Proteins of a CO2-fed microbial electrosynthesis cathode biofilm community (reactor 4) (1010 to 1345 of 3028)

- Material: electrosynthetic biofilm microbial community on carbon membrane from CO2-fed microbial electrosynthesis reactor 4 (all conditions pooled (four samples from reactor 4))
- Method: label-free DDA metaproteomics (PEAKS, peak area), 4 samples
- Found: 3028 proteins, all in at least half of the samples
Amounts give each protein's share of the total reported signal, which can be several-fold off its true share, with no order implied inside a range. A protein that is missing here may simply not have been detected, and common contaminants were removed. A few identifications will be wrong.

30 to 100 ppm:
- DKPMEIEH_00287 – NADP-reducing hydrogenase subunit HndA
- DKPMEIEH_00830 – hypothetical protein
- DKPMEIEH_03390 – Lactose-binding protein
- DKPMEIEH_08066 – ATP synthase subunit alpha
- DKPMEIEH_101100 – Fumarate reductase iron-sulfur subunit
- DKPMEIEH_101181 – hypothetical protein
- DKPMEIEH_101418 – TonB-dependent receptor P26
- DKPMEIEH_102163 – Tol-Pal system protein TolQ
- DKPMEIEH_104263 – Superoxide dismutase
- DKPMEIEH_104923 – Glycine cleavage system H protein
- DKPMEIEH_105458 – Membrane lipoprotein TmpC
- DKPMEIEH_109124 – 2-methylcitrate synthase
- DKPMEIEH_109128 – Acetyl-coenzyme A synthetase
- DKPMEIEH_109159 – hypothetical protein
- DKPMEIEH_10959 – hypothetical protein
- DKPMEIEH_113776 – Single-stranded DNA-binding protein
- DKPMEIEH_113920 – Methylcorrinoid:tetrahydrofolate methyltransferase
- DKPMEIEH_114300 – Inosose dehydratase
- DKPMEIEH_115378 – Peptidoglycan-associated lipoprotein
- DKPMEIEH_115887 – Alkyl hydroperoxide reductase C
- DKPMEIEH_118650 – Cytochrome bc1 complex cytochrome b subunit
- DKPMEIEH_118772 – Fimbrial subunit type 1
- DKPMEIEH_120217 – TonB-dependent receptor P3
- DKPMEIEH_122014 – Rubrerythrin
- DKPMEIEH_122015 – hypothetical protein
- DKPMEIEH_122216 – Minor fimbrium subunit Mfa1
- DKPMEIEH_125850 – hypothetical protein
- DKPMEIEH_128405 – Glutamine synthetase
- DKPMEIEH_13100 – DNA-binding protein HB1
- DKPMEIEH_132223 – Glycerol uptake facilitator protein
- DKPMEIEH_135575 – hypothetical protein
- DKPMEIEH_137105 – hypothetical protein
- DKPMEIEH_137311 – Single-stranded DNA-binding protein
- DKPMEIEH_137385 – Alcohol dehydrogenase
- DKPMEIEH_139451 – hypothetical protein
- DKPMEIEH_143836 – Isocitrate lyase
- DKPMEIEH_146354 – hypothetical protein
- DKPMEIEH_147980 – hypothetical protein
- DKPMEIEH_151244 – Alkyl hydroperoxide reductase C
- DKPMEIEH_152894 – NAD-specific glutamate dehydrogenase
- DKPMEIEH_156216 – Alcohol dehydrogenase
- DKPMEIEH_157477 – hypothetical protein
- DKPMEIEH_159657 – TonB-dependent receptor P3
- DKPMEIEH_161624 – hypothetical protein
- DKPMEIEH_162334 – Glyceraldehyde-3-phosphate dehydrogenase
- DKPMEIEH_170129 – 18 kDa heat shock protein
- DKPMEIEH_170395 – Transcription termination factor Rho
- DKPMEIEH_170404 – ATP synthase subunit delta
- DKPMEIEH_170406 – ATP synthase gamma chain
- DKPMEIEH_170502 – C4-dicarboxylate transport protein 2
- DKPMEIEH_170557 – putative protein
- DKPMEIEH_170777 – Isocitrate dehydrogenase
- DKPMEIEH_170930 – Anthranilate phosphoribosyltransferase
- DKPMEIEH_171083 – putative cytochrome c oxidase subunit 1
- DKPMEIEH_171084 – Cytochrome c oxidase subunit 2
- DKPMEIEH_171093 – Cell wall synthesis protein Wag31
- DKPMEIEH_171118 – Pyruvate carboxylase
- DKPMEIEH_171266 – 3-isopropylmalate dehydrogenase
- DKPMEIEH_171458 – Enolase
- DKPMEIEH_171654 – Aspartate aminotransferase
- DKPMEIEH_173058 – hypothetical protein
- DKPMEIEH_176488 – Major outer membrane protein
- DKPMEIEH_18342 – hypothetical protein
- DKPMEIEH_21883 – hypothetical protein
- DKPMEIEH_24902 – hypothetical protein
- DKPMEIEH_27506 – Vitamin B12 transporter BtuB
- DKPMEIEH_28914 – Type IV pilus biogenesis and competence protein PilQ
- DKPMEIEH_30622 – TonB-dependent receptor P3
- DKPMEIEH_36237 – ABC transporter ATP-binding protein NatA
- DKPMEIEH_36259 – 5 10-methylenetetrahydrofolate reductase
- DKPMEIEH_36335 – hypothetical protein
- DKPMEIEH_36461 – S-ribosylhomocysteine lyase
- DKPMEIEH_36470 – Chaperone protein HtpG
- DKPMEIEH_36479 – Nickel-binding protein NikA
- DKPMEIEH_36650 – hypothetical protein
- DKPMEIEH_36688 – Anaerobic sulfite reductase subunit B
- DKPMEIEH_36753 – hypothetical protein
- DKPMEIEH_36773 – 30S ribosomal protein S1
- DKPMEIEH_36922 – Aspartate--tRNA ligase
- DKPMEIEH_36973 – Myo-inositol 2-dehydrogenase
- DKPMEIEH_37015 – Phosphoenolpyruvate carboxykinase (ATP)
- DKPMEIEH_37044 – L-allo-threonine aldolase
- DKPMEIEH_37173 – Anaerobic nitric oxide reductase flavorubredoxin
- DKPMEIEH_37394 – Cell division protein FtsX
- DKPMEIEH_37513 – ATP synthase gamma chain
- DKPMEIEH_37547 – hypothetical protein
- DKPMEIEH_37586 – Iron-sulfur cluster carrier protein
- DKPMEIEH_37609 – hypothetical protein
- DKPMEIEH_37669 – ATP-dependent zinc metalloprotease FtsH
- DKPMEIEH_37933 – 50S ribosomal protein L11
- DKPMEIEH_37934 – 50S ribosomal protein L1
- DKPMEIEH_37941 – 30S ribosomal protein S7
- DKPMEIEH_37966 – Adenylate kinase
- DKPMEIEH_37968 – 30S ribosomal protein S13
- DKPMEIEH_37985 – Thioredoxin
- DKPMEIEH_38036 – Hydroxylamine reductase
- DKPMEIEH_38045 – Nitrite reductase
- DKPMEIEH_38439 – Pyrroline-5-carboxylate reductase
- DKPMEIEH_38478 – hypothetical protein
- DKPMEIEH_38551 – hypothetical protein
- DKPMEIEH_38672 – hypothetical protein
- DKPMEIEH_38954 – 3-isopropylmalate dehydrogenase
- DKPMEIEH_38965 – Glycerol kinase
- DKPMEIEH_39003 – hypothetical protein
- DKPMEIEH_39088 – Flagellar basal-body rod protein FlgG
- DKPMEIEH_39110 – hypothetical protein
- DKPMEIEH_39130 – 5'-methylthioadenosine/S-adenosylhomocysteine nucleosidase
- DKPMEIEH_39357 – Stage V sporulation protein S
- DKPMEIEH_39362 – Phosphocarrier protein HPr
- DKPMEIEH_39372 – Peptide deformylase
- DKPMEIEH_42115 – Outer membrane protein W
- DKPMEIEH_45273 – 50S ribosomal protein L23
- DKPMEIEH_49606 – hypothetical protein
- DKPMEIEH_49869 – hypothetical protein
- DKPMEIEH_52698 – hypothetical protein
- DKPMEIEH_53069 – 60 kDa chaperonin
- DKPMEIEH_55000 – Glycine betaine/carnitine/choline-binding protein OpuCC
- DKPMEIEH_55205 – putative lipoprotein YiaD
- DKPMEIEH_56643 – hypothetical protein
- DKPMEIEH_58655 – 50S ribosomal protein L14
- DKPMEIEH_60628 – Tryptophan synthase beta chain
- DKPMEIEH_63123 – hypothetical protein
- DKPMEIEH_67124 – hypothetical protein
- DKPMEIEH_67264 – hypothetical protein
- DKPMEIEH_68338 – hypothetical protein
- DKPMEIEH_70948 – Formyltransferase/hydrolase complex subunit D
- DKPMEIEH_75099 – NAD-specific glutamate dehydrogenase
- DKPMEIEH_80011 – Hydroxypyruvate reductase
- DKPMEIEH_80301 – hypothetical protein
- DKPMEIEH_80944 – TonB-dependent receptor P26
- DKPMEIEH_83277 – hypothetical protein
- DKPMEIEH_85433 – Fructose-bisphosphate aldolase
- DKPMEIEH_85808 – Membrane protein insertase YidC
- DKPMEIEH_86245 – Glutamate mutase sigma subunit
- DKPMEIEH_86322 – hypothetical protein
- DKPMEIEH_86330 – hypothetical protein
- DKPMEIEH_86442 – 50S ribosomal protein L6
- DKPMEIEH_86448 – Adenylate kinase
- DKPMEIEH_86457 – 50S ribosomal protein L17
- DKPMEIEH_86514 – Coenzyme A biosynthesis bifunctional protein CoaBC
- DKPMEIEH_86621 – Carbamoyl-phosphate synthase large chain
- DKPMEIEH_86638 – dTDP-4-dehydrorhamnose reductase
- DKPMEIEH_86639 – Glucose-1-phosphate thymidylyltransferase 1
- DKPMEIEH_86641 – dTDP-glucose 4 6-dehydratase 2
- DKPMEIEH_86660 – hypothetical protein
- DKPMEIEH_86743 – hypothetical protein
- DKPMEIEH_86885 – hypothetical protein
- DKPMEIEH_86954 – Protein translocase subunit SecDF
- DKPMEIEH_86998 – Glycine--tRNA ligase
- DKPMEIEH_87215 – putative protein
- DKPMEIEH_87222 – Acetolactate synthase large subunit
- DKPMEIEH_87323 – TelA-like protein
- DKPMEIEH_90036 – 5-oxoprolinase subunit B
- DKPMEIEH_93780 – hypothetical protein
- DKPMEIEH_94267 – hypothetical protein
- DKPMEIEH_94371 – Elongation factor Tu
- DKPMEIEH_94623 – Carbamoyl-phosphate synthase large chain
- DKPMEIEH_94641 – hypothetical protein
- DKPMEIEH_95246 – Multiple sugar-binding periplasmic receptor ChvE
- DKPMEIEH_96733 – hypothetical protein
- DKPMEIEH_97089 – L-xylulose/3-keto-L-gulonate kinase
- DKPMEIEH_97352 – hypothetical protein
- DKPMEIEH_97380 – Erythronate-4-phosphate dehydrogenase
- DKPMEIEH_97387 – putative protein YqgN
- DKPMEIEH_97431 – hypothetical protein
- DKPMEIEH_97604 – Purine nucleoside phosphoramidase
- DKPMEIEH_97640 – Glutamyl-tRNA(Gln) amidotransferase subunit A
- DKPMEIEH_97661 – Nicotinate-nucleotide--dimethylbenzimidazole phosphoribosyltransferase
- DKPMEIEH_97828 – Inosine-5'-monophosphate dehydrogenase
- DKPMEIEH_97880 – Ribonuclease Y
- DKPMEIEH_98009 – PEP-dependent dihydroxyacetone kinase phosphoryl donor subunit DhaM
- DKPMEIEH_98018 – ATP-dependent 6-phosphofructokinase
- DKPMEIEH_98270 – 3-isopropylmalate dehydrogenase
- DKPMEIEH_98326 – Molybdopterin adenylyltransferase
- DKPMEIEH_98368 – AB hydrolase superfamily protein YdjP
- DKPMEIEH_98481 – ATP-dependent protease subunit HslV
- DKPMEIEH_98483 – 30S ribosomal protein S2
- DKPMEIEH_98498 – Uridylate kinase
- DKPMEIEH_98499 – Ribosome-recycling factor
- DKPMEIEH_98503 – Translation initiation factor IF-2
- DKPMEIEH_98517 – hypothetical protein
- DKPMEIEH_98768 – V-type sodium ATPase subunit G
- DKPMEIEH_98800 – Threonine--tRNA ligase 2
- DKPMEIEH_98898 – 2-iminobutanoate/2-iminopropanoate deaminase
- DKPMEIEH_99365 – Calcium-transporting ATPase 1
- DKPMEIEH_99409 – Kynurenine formamidase
- DKPMEIEH_99510 – hypothetical protein

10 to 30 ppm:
- DKPMEIEH_00043 – putative malate:quinone oxidoreductase
- DKPMEIEH_100582 – Ethanolamine utilization protein EutM
- DKPMEIEH_101142 – Oligopeptide-binding protein AppA
- DKPMEIEH_104582 – TonB-dependent receptor SusC
- DKPMEIEH_106663 – hypothetical protein
- DKPMEIEH_108346 – putative malate:quinone oxidoreductase 1
- DKPMEIEH_109030 – Fumarate reductase flavoprotein subunit
- DKPMEIEH_109961 – hypothetical protein
- DKPMEIEH_111771 – TonB-dependent receptor P26
- DKPMEIEH_112081 – TonB-dependent receptor SusC
- DKPMEIEH_112922 – Acyl-CoA dehydrogenase short-chain specific
- DKPMEIEH_115132 – Acetyl-CoA acetyltransferase
- DKPMEIEH_115584 – hypothetical protein
- DKPMEIEH_116501 – Glutamine-binding periplasmic protein
- DKPMEIEH_118958 – 4-hydroxy-4-methyl-2-oxoglutarate aldolase
- DKPMEIEH_118960 – Isocitrate lyase
- DKPMEIEH_118967 – Phosphoenolpyruvate synthase
- DKPMEIEH_120507 – hypothetical protein
- DKPMEIEH_122009 – Heme-binding protein A
- DKPMEIEH_124860 – Enolase
- DKPMEIEH_128870 – 60 kDa chaperonin
- DKPMEIEH_132126 – hypothetical protein
- DKPMEIEH_135220 – Carbon monoxide dehydrogenase/acetyl-CoA synthase subunit beta
- DKPMEIEH_137027 – hypothetical protein
- DKPMEIEH_139254 – putative FAD-linked oxidoreductase
- DKPMEIEH_139391 – hypothetical protein
- DKPMEIEH_140051 – hypothetical protein
- DKPMEIEH_14111 – hypothetical protein
- DKPMEIEH_141486 – hypothetical protein
- DKPMEIEH_142863 – Elongation factor Tu
- DKPMEIEH_143837 – Isocitrate lyase
- DKPMEIEH_151223 – Putative septation protein SpoVG
- DKPMEIEH_151260 – hypothetical protein
- DKPMEIEH_151557 – 60 kDa chaperonin
- DKPMEIEH_161612 – hypothetical protein
- DKPMEIEH_161694 – Putative aminopeptidase YsdC
- DKPMEIEH_163160 – Ammonia monooxygenase gamma subunit
- DKPMEIEH_164841 – Acryloyl-CoA reductase electron transfer subunit beta
- DKPMEIEH_165864 – TonB-dependent receptor SusC
- DKPMEIEH_16942 – Fatty acid oxidation complex subunit alpha
- DKPMEIEH_170175 – Phosphoenolpyruvate carboxykinase
- DKPMEIEH_170255 – 50S ribosomal protein L5
- DKPMEIEH_170626 – Gamma-glutamyl phosphate reductase
- DKPMEIEH_170877 – L-cystine-binding protein FliY
- DKPMEIEH_170889 – Glutamine synthetase
- DKPMEIEH_170949 – Succinyl-CoA:acetate CoA-transferase
- DKPMEIEH_170970 – Glucose-6-phosphate isomerase
- DKPMEIEH_170987 – 30S ribosomal protein S1
- DKPMEIEH_171045 – Cell division protein FtsA
- DKPMEIEH_171494 – O-acetyl-L-homoserine sulfhydrylase
- DKPMEIEH_171610 – Phosphate-binding protein PstS 3
- DKPMEIEH_171797 – Thioredoxin 1
- DKPMEIEH_174949 – ATP synthase subunit alpha
- DKPMEIEH_21933 – hypothetical protein
- DKPMEIEH_22277 – hypothetical protein
- DKPMEIEH_28537 – hypothetical protein
- DKPMEIEH_28713 – Cytochrome c oxidase subunit 2
- DKPMEIEH_31444 – ATP synthase subunit alpha
- DKPMEIEH_35286 – Enolase
- DKPMEIEH_35860 – hypothetical protein
- DKPMEIEH_36132 – Putative acetolactate synthase small subunit
- DKPMEIEH_36147 – hypothetical protein
- DKPMEIEH_36373 – hypothetical protein
- DKPMEIEH_36754 – hypothetical protein
- DKPMEIEH_36876 – Thiamine-phosphate synthase
- DKPMEIEH_36953 – Polyamine aminopropyltransferase
- DKPMEIEH_37129 – putative xanthine dehydrogenase subunit D
- DKPMEIEH_37397 – Apulose-4-phosphate transketolase subunit A
- DKPMEIEH_37663 – Lysine--tRNA ligase
- DKPMEIEH_37706 – hypothetical protein
- DKPMEIEH_37718 – Diaminopropionate ammonia-lyase
- DKPMEIEH_37946 – 50S ribosomal protein L4
- DKPMEIEH_38145 – hypothetical protein
- DKPMEIEH_38213 – Inosine-5'-monophosphate dehydrogenase
- DKPMEIEH_38418 – Nitrogen regulatory PII-like protein
- DKPMEIEH_38419 – Alanine--tRNA ligase
- DKPMEIEH_38420 – Isoleucine 2-epimerase
- DKPMEIEH_38512 – hypothetical protein
- DKPMEIEH_38737 – Diol dehydratase-reactivating factor alpha subunit
- DKPMEIEH_38745 – Ion-translocating oxidoreductase complex subunit C
- DKPMEIEH_38846 – hypothetical protein
- DKPMEIEH_38896 – Phosphoribosylamine--glycine ligase
- DKPMEIEH_39068 – D-serine dehydratase
- DKPMEIEH_39129 – Cell cycle protein GpsB
- DKPMEIEH_39225 – hypothetical protein
- DKPMEIEH_39319 – Signal peptidase I S
- DKPMEIEH_39328 – 30S ribosomal protein S2
- DKPMEIEH_39355 – Protein RecA
- DKPMEIEH_41447 – DNA protection during starvation protein
- DKPMEIEH_45022 – Glyceraldehyde-3-phosphate dehydrogenase A
- DKPMEIEH_46070 – hypothetical protein
- DKPMEIEH_48930 – putative protein
- DKPMEIEH_48934 – 60 kDa chaperonin
- DKPMEIEH_53697 – Acyl-CoA dehydrogenase short-chain specific
- DKPMEIEH_54777 – Pyruvate phosphate dikinase
- DKPMEIEH_54886 – putative protein YqjD
- DKPMEIEH_57773 – hypothetical protein
- DKPMEIEH_57774 – hypothetical protein
- DKPMEIEH_60027 – Copper resistance protein B
- DKPMEIEH_60476 – Fumarate reductase flavoprotein subunit
- DKPMEIEH_64956 – hypothetical protein
- DKPMEIEH_68544 – Pyruvate phosphate dikinase
- DKPMEIEH_77833 – Citrate synthase 2
- DKPMEIEH_78377 – 5-aminovalerate aminotransferase DavT
- DKPMEIEH_79957 – hypothetical protein
- DKPMEIEH_82625 – hypothetical protein
- DKPMEIEH_82891 – hypothetical protein
- DKPMEIEH_85483 – hypothetical protein
- DKPMEIEH_86064 – hypothetical protein
- DKPMEIEH_86295 – Apulose-4-phosphate transketolase subunit A
- DKPMEIEH_86438 – 50S ribosomal protein L24
- DKPMEIEH_86441 – 30S ribosomal protein S8
- DKPMEIEH_86443 – 50S ribosomal protein L18
- DKPMEIEH_86462 – 50S ribosomal protein L13
- DKPMEIEH_86622 – Transcription elongation factor GreA
- DKPMEIEH_86658 – Polyisoprenyl-teichoic acid--peptidoglycan teichoic acid transferase TagU
- DKPMEIEH_86690 – Ribose-phosphate pyrophosphokinase
- DKPMEIEH_86748 – Ribonuclease J1
- DKPMEIEH_87206 – hypothetical protein
- DKPMEIEH_87765 – Rubrerythrin
- DKPMEIEH_90035 – 5-oxoprolinase subunit C
- DKPMEIEH_90543 – Elongation factor G
- DKPMEIEH_90675 – hypothetical protein
- DKPMEIEH_91196 – Aminopeptidase N
- DKPMEIEH_93626 – 18 kDa heat shock protein
- DKPMEIEH_93634 – Glycine--tRNA ligase
- DKPMEIEH_94155 – ATP synthase subunit delta
- DKPMEIEH_94215 – hypothetical protein
- DKPMEIEH_94377 – DNA-directed RNA polymerase subunit beta
- DKPMEIEH_94420 – NADH-quinone oxidoreductase subunit G
- DKPMEIEH_96065 – hypothetical protein
- DKPMEIEH_96175 – Xaa-Pro aminopeptidase 1
- DKPMEIEH_96757 – putative M18 family aminopeptidase 1
- DKPMEIEH_96884 – Oligopeptide transport system permease protein OppC
- DKPMEIEH_96953 – Enolase
- DKPMEIEH_97032 – PEP-dependent dihydroxyacetone kinase 2 ADP-binding subunit DhaL
- DKPMEIEH_97178 – mupirocin-resistant isoleucine--tRNA ligase MupA
- DKPMEIEH_97635 – Aldehyde-alcohol dehydrogenase
- DKPMEIEH_97666 – Glutamate/gamma-aminobutyrate antiporter
- DKPMEIEH_97752 – 3-hydroxy-5-phosphonooxypentane-2 4-dione thiolase
- DKPMEIEH_97795 – 2-oxoisovalerate dehydrogenase subunit beta
- DKPMEIEH_98361 – hypothetical protein
- DKPMEIEH_98484 – Elongation factor Ts
- DKPMEIEH_98533 – Copper-exporting P-type ATPase
- DKPMEIEH_98663 – Protein RecA
- DKPMEIEH_98729 – hypothetical protein
- DKPMEIEH_98758 – Argininosuccinate synthase
- DKPMEIEH_99002 – Hydroxylamine reductase
- DKPMEIEH_99383 – Acyl carrier protein